Succinate dehydrogenase [ubiquinone] cytochrome b small subunit, mitochondrial (SDHD), Homo sapiens

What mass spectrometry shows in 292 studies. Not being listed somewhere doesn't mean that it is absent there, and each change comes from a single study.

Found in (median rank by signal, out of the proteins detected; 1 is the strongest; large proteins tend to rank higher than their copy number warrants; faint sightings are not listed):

interventricular septum: rank 270 of 5400 (1 study)
cultured adipocytes: rank 520 of 6000 (1 study)
sperm: rank 740 of 4500 (4 studies, 440 to 1100)
type 1 skeletal muscle fibers: rank 520 of 1900 (1 study)
left ventricle: rank 860 of 5000 (5 studies, 580 to 2100)
heart: rank 890 of 4200 (3 studies, 800 to 1000)
pheochromocytoma cells: rank 870 of 3600 (1 study)
soleus muscle: rank 880 of 3600 (1 study)
skin tumor: rank 1200 of 6500 (1 study)
left ventricle myocardium: rank 830 of 2700 (1 study)
temporal artery: rank 1100 of 4200 (1 study)
occipital artery: rank 1100 of 4200 (1 study)
hepatocyte spheroids: rank 990 of 3400 (2 studies, 980 to 1000)
hepatocytes: rank 1100 of 3800 (6 studies, 470 to 1400)
right ventricle myocardium: rank 930 of 2600 (1 study)
IMR-90 cells: rank 1700 of 7500 (1 study)
myocardium: rank 1000 of 2800 (1 study)
heart left ventricle: rank 1400 of 5500 (3 studies, 910 to 1800)
primary hepatocytes: rank 1400 of 4900 (3 studies, 780 to 2200)
HCT-15 cells: rank 1500 of 5400 (1 study)
liver sinusoidal endothelial cells: rank 1700 of 6800 (1 study)
kidney: rank 1300 of 3800 (2 studies)
subcutaneous adipose tissue: rank 1300 of 3900 (1 study)
OV231 cells: rank 1800 of 7200 (1 study)
liver: rank 1500 of 4800 (12 studies, middle half 1100 to 1800)
HepaRG cells: rank 1000 of 2400 (1 study)
kidney cortex: rank 1700 of 6200 (1 study)
colorectal tumor: rank 2200 of 10000 (1 study)
glioma stem cells: rank 1900 of 7000 (1 study)
BE(2)-C cells: rank 1900 of 7400 (1 study)
MIA PaCa-2 cells: rank 1800 of 6100 (3 studies, 1400 to 4000)
temporal cortex: rank 1700 of 5300 (1 study)
skeletal muscle fibers: rank 1200 of 2300 (2 studies, 970 to 1300)
MCF10A cells: rank 2300 of 7800 (2 studies, 2000 to 2600)
frontal cortex: rank 1700 of 4100 (1 study)
AGS cells: rank 1900 of 5300 (3 studies, 1800 to 3500)
skeletal muscle: rank 1300 of 2600 (8 studies, middle half 750 to 1500)
SF188 cells: rank 1400 of 2800 (1 study)
patient-derived tumoroids: rank 2200 of 6600 (1 study)
imBMEP-A cells: rank 1600 of 3500 (1 study)
transplanted colon organoids: rank 2300 of 6700 (1 study)
hepatic stellate cells: rank 2300 of 6400 (1 study)
iPSC-derived microglia: rank 2000 of 5000 (2 studies, 1800 to 2200)
intestinal organoid monolayers (Homo sapiens with microbial community): rank 2300 of 6300 (1 study)
PC-3 cells: rank 2400 of 6900 (3 studies, 2300 to 2500)
Capan-2 cells: rank 2000 of 4900 (1 study)
CD4+CCR6+ T cells: rank 2000 of 5000 (1 study)
LS174T cells: rank 2200 of 6000 (1 study)
colon goblet cells: rank 2400 of 6800 (1 study)
pluripotent stem cells: rank 2200 of 5600 (1 study)
OCI-AML3 cells: rank 1900 of 4100 (1 study)
OVCAR-3 cells: rank 2600 of 7300 (1 study)
MEG-01 cells: rank 2600 of 7400 (1 study)
prostate cancer organoids: rank 2500 of 7100 (1 study)
iPSC-derived macrophages: rank 2500 of 6400 (2 studies, 1900 to 3000)
rectal cancer: rank 1900 of 4000 (1 study)
ovarian tumor: rank 2700 of 7700 (2 studies, 1300 to 4200)
22Rv1 cells: rank 2400 of 6000 (3 studies, 1200 to 3600)
cerebral cortex: rank 1900 of 3700 (1 study)
HPAF-II cells: rank 2300 of 4900 (1 study)
HEK293T cells: rank 2800 of 6900 (8 studies, middle half 2600 to 3900)
mesenchymal stem cells: rank 1800 of 2700 (1 study)
SUM159PT cells: rank 2500 of 5400 (2 studies, 1600 to 3300)
fibroblasts: rank 3000 of 7600 (1 study)
HMy2.C1R cells: rank 3000 of 7700 (1 study)
monocytes (Homo sapiens with Zika virus): rank 1800 of 2800 (1 study)
kidney organoids: rank 2300 of 4200 (1 study)
HT-29 cells: rank 3300 of 9100 (3 studies, 2300 to 4300)
cultured cancer cells: rank 3200 of 8300 (1 study)
Huh7 cells: rank 2900 of 6800 (6 studies, 950 to 5600)
monocytes: rank 1900 of 2800 (1 study)
H1299 cells: rank 3100 of 7500 (2 studies, 1000 to 5200)
colon: rank 2400 of 4400 (1 study)
A2780 cells: rank 3100 of 7600 (2 studies, 2700 to 3500)
prostate cancer cells: rank 3300 of 8400 (2 studies, 3200 to 3300)
OVCAR-8 cells: rank 2800 of 6000 (1 study)
cerebellum: rank 2200 of 3800 (1 study)
keratinocytes: rank 2200 of 3700 (2 studies, 2100 to 2300)
craniopharyngioma: rank 2600 of 5300 (1 study)
MDA-MB-231 cells: rank 2500 of 4700 (5 studies, 1900 to 5900)
chronic lymphocytic leukemia cells: rank 2000 of 3000 (1 study)
SW1463 cells: rank 3400 of 8600 (1 study)
microglia: rank 3100 of 7200 (1 study)
left atrium: rank 2700 of 5300 (1 study)
anterior lens capsule: rank 2700 of 5500 (1 study)
induced neurons: rank 3200 of 7600 (1 study)
cardiac organoids: rank 2700 of 5200 (2 studies, 2200 to 3200)
monocyte-derived macrophages: rank 2800 of 5500 (2 studies, 2500 to 3000)
N/TERT-1 keratinocytes: rank 3100 of 6900 (1 study)
Calu-3 cells: rank 3200 of 7400 (2 studies, 3000 to 3400)
peripheral blood AML blasts: rank 2800 of 5500 (1 study)
MV4-11 cells: rank 3400 of 8100 (2 studies, 3200 to 3600)
HEK293 cells: rank 3200 of 7100 (15 studies, middle half 2600 to 3900)
Merkel cell carcinoma xenograft tumor (Homo sapiens with Mus musculus): rank 4000 of 11000 (1 study)
Caco-2 cells: rank 3100 of 6300 (2 studies, 2400 to 3700)
T47D cells: rank 3000 of 5900 (1 study)
Calu-3 cells (Homo sapiens with Severe acute respiratory syndrome coronavirus 2): rank 3300 of 7500 (2 studies, 2900 to 3800)
SK-MEL-2 cells: rank 3200 of 6600 (1 study)
U2OS cells: rank 3400 of 7600 (3 studies, 3200 to 4800)
CuFi-5 cells: rank 2400 of 3700 (1 study)
CD4+ T cells: rank 3500 of 7700 (2 studies, 1800 to 5100)
WaGa cells (Homo sapiens with Merkel cell polyomavirus): rank 2500 of 4000 (1 study)
right atrium: rank 2900 of 5300 (1 study)
skin: rank 3000 of 5200 (1 study)
PEO1 cells: rank 3200 of 6300 (1 study)
tumor pericytes: rank 3100 of 5600 (1 study)
HPNE cells: rank 2900 of 4900 (1 study)
astrocytes (Homo sapiens with Severe acute respiratory syndrome coronavirus 2): rank 3100 of 5600 (1 study)
induced pluripotent stem cells: rank 3700 of 7800 (6 studies, 2300 to 5100)
colon organoids: rank 3600 of 7500 (1 study)
astrocytes (Homo sapiens with Human immunodeficiency virus 1 with Severe acute respiratory syndrome coronavirus 2): rank 3100 of 5600 (1 study)
K562 cells: rank 3500 of 7000 (9 studies, middle half 3500 to 3900)
breast: rank 3600 of 7300 (1 study)
OV81.2 cells: rank 3600 of 7200 (1 study)
HepAD38 cells: rank 2800 of 4400 (1 study)
SH-SY5Y cells: rank 3700 of 7500 (3 studies, 3200 to 5500)
PSN1 cells: rank 4000 of 8900 (1 study)
AML cells: rank 3200 of 5400 (2 studies, 3000 to 3400)
Jurkat cells: rank 3500 of 6500 (4 studies, 1400 to 4300)
astrocytes: rank 3300 of 5600 (1 study)
brain endothelial cells: rank 4100 of 8500 (1 study)
intracellular in epithelial cells (Pseudomonas aeruginosa with Homo sapiens): rank 2900 of 4200 (1 study)
NCI-H2030 cells: rank 3500 of 6200 (1 study)
HCT116 cells: rank 3700 of 7000 (6 studies, 1400 to 5800)
Ramos cells: rank 3700 of 6800 (1 study)
Hs 578T cells: rank 3300 of 5500 (1 study)
kidney endothelial cells: rank 4100 of 8500 (1 study)
A375 cells: rank 4000 of 8000 (5 studies, 3300 to 6100)
liver endothelial cells: rank 4200 of 8400 (1 study)
bladder cancer cell lines: rank 3200 of 4900 (1 study)
HAP1 cells: rank 4000 of 7400 (2 studies, 3800 to 4200)
liver metastasis: rank 3900 of 7000 (1 study)
OE33 cells: rank 3400 of 5500 (1 study)
Caco-2 cells (Homo sapiens with Severe acute respiratory syndrome coronavirus 2): rank 4000 of 7400 (1 study)
A549 cells: rank 4100 of 7800 (6 studies, 990 to 5200)
293T cells: rank 4100 of 7600 (1 study)
HL-60 cells: rank 3500 of 5600 (2 studies, 3200 to 3800)
enteroids: rank 3700 of 6300 (1 study)
KM12L4a cells: rank 3600 of 5600 (1 study)
MCF-7 cells: rank 3800 of 6300 (4 studies, 1600 to 4000)
Huh7 cells (Homo sapiens with Severe acute respiratory syndrome coronavirus 2): rank 4200 of 7600 (1 study)
HepG2 cells: rank 4100 of 7500 (8 studies, middle half 2900 to 4400)
aortic endothelial cells: rank 4500 of 8600 (1 study)
hippocampal graft (Homo sapiens with Mus musculus): rank 4200 of 7600 (1 study)
T-REx-293 cells: rank 4600 of 8900 (1 study)
peripheral blood leukemia cells: rank 3600 of 5600 (3 studies, 2900 to 3700)
testis: rank 3700 of 5700 (1 study)
293T cells (Homo sapiens with Severe acute respiratory syndrome coronavirus 2): rank 4400 of 7600 (1 study)
iPSC-derived cardiomyocytes: rank 4100 of 6500 (3 studies, 3800 to 5000)
VCaP cells: rank 4000 of 6300 (2 studies, 3000 to 4900)
lung endothelial cells: rank 4700 of 8500 (1 study)
cardiac endothelial cells: rank 4700 of 8400 (1 study)
DLD-1 cells: rank 5000 of 9300 (2 studies, 4300 to 5600)
pancreatic tumor: rank 4500 of 7600 (1 study)
lentoid bodies: rank 4800 of 8700 (1 study)
MDA-MB-468 cells: rank 4400 of 7000 (2 studies, 2000 to 6700)
iPSC-derived neurons: rank 4300 of 6900 (3 studies, 4000 to 4600)
proximal tubular epithelial cells: rank 4200 of 6400 (1 study)
liver spheroids: rank 4100 of 5900 (1 study)
HUVEC: rank 4600 of 7500 (2 studies, 4200 to 4900)
OECM-1 cells: rank 4400 of 6700 (1 study)
blood outgrowth endothelial cells: rank 4900 of 8300 (1 study)
esophagus: rank 4200 of 6000 (1 study)
SaOS-2 cells: rank 4500 of 7000 (1 study)
Ewing sarcoma cells: rank 4700 of 7300 (1 study)
head and neck squamous cell carcinoma tumor: rank 5300 of 9200 (1 study)
placenta barrier model: rank 4700 of 7200 (1 study)
Huh7 cells (Homo sapiens with SARS coronavirus): rank 4500 of 6500 (1 study)
LS180 cells: rank 5800 of 11000 (1 study)
U937 cells: rank 4500 of 6400 (1 study)
iPSC-derived cardiac cells: rank 4700 of 6800 (1 study)
LNCaP AI cells: rank 4700 of 6700 (1 study)
Huh7 cells (Homo sapiens with MERS coronavirus): rank 4800 of 6900 (1 study)
HEK293 Flp-In cells: rank 5400 of 8400 (1 study)
D283 Med cells: rank 6100 of 9600 (1 study)
trophectoderm-like cells: rank 5800 of 8600 (1 study)
kidney tubular epithelial cells: rank 6400 of 9200 (1 study)
1321N1 cells: rank 7300 of 11000 (1 study)

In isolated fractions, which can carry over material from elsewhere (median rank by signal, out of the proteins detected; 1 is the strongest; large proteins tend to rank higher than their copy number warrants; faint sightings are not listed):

pancreatic cancer cell lines, nucleus: rank 450 of 2800 (1 study)
HCT116 cells, mitochondria: rank 540 of 2700 (1 study)
induced pluripotent stem cells, mitochondria-enriched membranes: rank 620 of 3300 (1 study)
K562 cells, mitochondria insoluble fraction: rank 570 of 2700 (1 study)
HEK293T cells, mitochondria: rank 690 of 2800 (2 studies, 560 to 810)
IMR-90 cells, soluble fraction: rank 1100 of 7100 (1 study)
liver, low-speed pellet: rank 920 of 3600 (1 study)
U2OS cells, mitochondria-enriched membranes: rank 960 of 3900 (1 study)
fibroblasts, mitochondria-enriched membranes: rank 880 of 3100 (1 study)
SK-N-BE(2)-C cells, plasma membrane: rank 1100 of 4900 (1 study)

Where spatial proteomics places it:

mitochondrion: NCI-H1975 cells, iNeurons

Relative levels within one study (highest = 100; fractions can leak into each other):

hepatocytes 100, Kupffer cells 7, liver sinusoidal endothelial cells 7, hepatic stellate cells 3
fractions of MDA-MB-231 cells: motile vesicles 100, blebbisomes 61, large extracellular vesicles 45

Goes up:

DZNep vs vehicle, mock-infected — human A549-ACE2 cells — quantified only in mock DZNep (n=4)
adipogenic differentiation (14 days) vs undifferentiated — human bone marrow-derived mesenchymal stromal cells expanded in culture — 2.8x (n=5)
rosiglitazone vs solvent control — adipocytes differentiated in culture from stromal vascular fraction cells of human subcutaneous adipose tissue — 4.8x (n=7)
14 days on 2D polystyrene vs day 0 — CD34-positive hematopoietic stem cells from mobilized peripheral blood of healthy donors, expanded in vitro — 2.1x (n=4)
14 days on 3D PDMS scaffolds vs day 0 — CD34-positive hematopoietic stem cells from mobilized peripheral blood of healthy donors, expanded in vitro — 1.8x (n=4)
serum-free substitute vs fetal bovine serum at seeding, 3 weeks culture — 3D spheroids of primary human hepatocytes — 1.7x (n=4)
follistatin vs untreated — human embryonic stem cell-derived skeletal muscle myotubes (GENEA016 line) differentiated in culture — 1.6x (n=3)
venetoclax-azacitidine resistant subline vs parental — human HL-60 acute myeloid leukemia cells — 1.5x (n=4)
replicative senescent vs proliferative — total lysate of human IMR90 lung fibroblasts — 1.6x (n=4)
day 60 vs day 5 of maturation, cTnC D65A mutant — human iPSC-derived cardiomyocytes — 10x (n=3)
3T3-L1A-derived extracellular vesicles (2 µg/ml, 48 h) vs untreated — human MCF-7 breast cancer cells — 3.6x (n=9)
PRLX-93936 (500 nM, 10 h) vs DMSO — human PANC-1 pancreatic cancer cells — 1.6x (n=3)
RMC-7977 (168 h) vs DMSO — human PANC-1 pancreatic cancer cells — 2.8x (n=3)
rosiglitazone vs DMSO (8 days) — in vitro differentiated human SGBS adipocytes — 1.7x (n=3)
10 µM TBBPS vs DMSO (8 days) — in vitro differentiated human SGBS adipocytes — 1.6x (n=4)
10 µM TCBPS vs DMSO (8 days) — in vitro differentiated human SGBS adipocytes — 2x (n=4)
retinoic acid in 10% FBS for 6 days vs undifferentiated — human SH-SY5Y neuroblastoma cells — 2.1x (n=3)
long-term endurance training vs untrained, in men — vastus lateralis skeletal muscle of adult men — 1.3x (n=9)

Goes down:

riboflavin-deficient vs 1 µM riboflavin medium, 144 h — human A375 melanoma cells — 2x (n=5)
LPS (24 h) vs untreated — differentiated polarized monolayers of human ARPE-19 cells — 1.3x (n=3)
96 h after BCR stimulation vs before stimulation — primary chronic lymphocytic leukemia B cells from peripheral blood of patients, cultured ex vivo — 1.9x (n=6)
colorectal cancer tumor vs adjacent normal tissue — colon tissue from colorectal cancer patients — 1.8x (n=45)
oleic acid vs vehicle — human HEK-293 cells — 1.6x (n=3)
SDHA knockout vs control — human HEK293 cells — 3.3x (n=3)
25 µM mitragynine (24 h) vs DMSO vehicle — human HT-29 colorectal adenocarcinoma cells — 2.9x (n=5)
50 µM mitragynine (24 h) vs DMSO vehicle — human HT-29 colorectal adenocarcinoma cells — 2x (n=5)
day 34 vs day 22 of differentiation — kidney organoids differentiated from human induced pluripotent stem cells — 1.8x (n=3)
lymphocyte-rich hepatocellular carcinoma vs adjacent normal tissue — formalin-fixed paraffin-embedded liver tissue from patients with hepatocellular carcinoma — 1.7x (n=13)
CL1-5 cell line vs CL1-0 cell line — membrane proteins from human lung adenocarcinoma cell lines — 1.7x (n=3)
long-term estrogen-deprived (LTED) vs parental, both serum-starved and unstimulated — human MCF7 breast cancer cells — 2.5x (n=3)
long-term estrogen-deprived (LTED) cells in their own estrogen-free medium vs parental cells in normal medium — human MCF7 breast cancer cells — 1.7x (n=3)
long-term estrogen deprivation vs parental regular medium — human MCF7 breast cancer cells — 1.7x (n=3)
cisplatin-resistant vs cisplatin-sensitive — human MDA-MB-231 triple-negative breast cancer cells — 1.8x (n=3)
TR-57 (150 nM, 48 h) vs DMSO vehicle — human MDA-MB-231 triple-negative breast cancer cells — 2x (n=11)
ALAS1 sgRNA vs scrambled sgRNA, 6 days after doxycycline — human OCI-AML3 acute myeloid leukemia cells with doxycycline-induced sgRNA expression — 1.6x (n=4)
DOT1L inhibitor plus EZH2 inhibitor vs DMSO — human OCI-Ly18 diffuse large B cell lymphoma cells — 1.6x (n=4)
PC3 prostate cancer cells vs benign RWPE-1 cells, both in MEM — human PC3 prostate cancer cells vs human RWPE-1 benign prostate epithelial cells — 2.1x (n=3)
VZV infection (30 h) vs uninfected — human SK-N-BE2 neuroblastoma cells — quantified only in uninfected (n=4)
temozolomide for 21 days vs untreated — human U251 glioblastoma cells under continuous temozolomide treatment — 1.6x (n=5)
laminar shear stress vs static — human umbilical vein endothelial cells (HUVEC) cultured under flow or static conditions — 1.9x (n=4)
oscillatory shear stress vs static — human umbilical vein endothelial cells (HUVEC) cultured under flow or static conditions — 2.6x (n=4)

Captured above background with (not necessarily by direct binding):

NDUFA9 pull-down vs mitochondrial-targeted control, empty vector, DMSO — streptavidin pull-downs of mitochondrial fractions from human cultured cells expressing TurboID (BF) fusions — 4x (n=3)
ATP5A pull-down vs mitochondrial-targeted control, empty vector, DMSO — streptavidin pull-downs of mitochondrial fractions from human cultured cells expressing TurboID (BF) fusions — 2.3x (n=3)

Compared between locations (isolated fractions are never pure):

density fraction 7 (mitochondria-enriched EVs) vs fraction 4 (endo-lysosomal-enriched EVs) — extracellular vesicles isolated by density gradient from postmortem brain tissue of individuals with Alzheimer's disease — 5.4x higher (n=8)
density fraction 8 vs fraction 1 — extracellular vesicles isolated by density gradient from postmortem brain tissue of individuals with Alzheimer's disease — 5.7x higher (n=5)
hepatic stellate cells vs hepatocytes — Homo sapiens — 22x lower (n=3)
HepG2 cells vs PH5CH hepatocytes — Homo sapiens — 1.8x higher (n=3)
liver sinusoidal endothelial cells vs hepatocytes — Homo sapiens — 15x lower (n=3)
nucleus vs whole cell input — human neural stem cells — 1.6x lower (n=4)
type 2 vs type 1 fibres, before training — Homo sapiens — 3.9x lower (n=4)